# Mus musculus Mup6 (Major urinary protein 6)

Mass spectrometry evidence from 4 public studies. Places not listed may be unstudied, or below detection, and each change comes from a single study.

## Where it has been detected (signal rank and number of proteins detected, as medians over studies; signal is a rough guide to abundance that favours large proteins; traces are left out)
* prostate | #1000 of 3100 (2 studies, 790 to 1300)

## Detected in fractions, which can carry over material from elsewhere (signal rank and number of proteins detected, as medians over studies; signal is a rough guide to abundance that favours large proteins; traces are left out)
* triceps brachii muscle, soluble fraction | #210 of 720 (1 study)

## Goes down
* malaria-associated ARDS at 7 days post-infection vs uninfected control, in DTT/ACN-treated serum of adult male DBA/2 mice: 27× (n=4)
* 2 weeks of hormone pellet vs before treatment, in urine of mice: 1.6× (n=8)
* 4 weeks of hormone pellet vs before treatment, in urine of mice: 2.4× (n=8)